Gallus gallus CISD2 ZnF_CDGSH domain-containing protein

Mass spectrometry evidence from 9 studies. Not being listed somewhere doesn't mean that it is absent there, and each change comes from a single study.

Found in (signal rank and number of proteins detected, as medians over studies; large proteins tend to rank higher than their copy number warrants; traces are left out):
chondrogenic micromass culture: rank 860 of 5900 (1 study)
midbrain: rank 1200 of 5800 (1 study)
DT40 cells: rank 1100 of 5100 (2 studies, 850 to 1300)
embryonic fibroblasts: rank 1200 of 2300 (1 study)
bursa of Fabricius (Gallus gallus with Reticuloendotheliosis virus): rank 2300 of 5600 (1 study)
liver: rank 2300 of 5300 (1 study)
brain: rank 2900 of 6300 (1 study)

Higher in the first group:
day 15 vs day 1 of chondrogenic culture — chondrogenic micromass cultures from chicken embryonic limb bud chondroprogenitor cells — 1.7-fold (n=3)
day 6 vs day 1 of chondrogenic culture — chondrogenic micromass cultures from chicken embryonic limb bud chondroprogenitor cells — 1.7-fold (n=3)

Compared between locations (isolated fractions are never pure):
migrasomes (collagen) vs cell body — Gallus gallus embryo cells — 3.6-fold higher (n=3)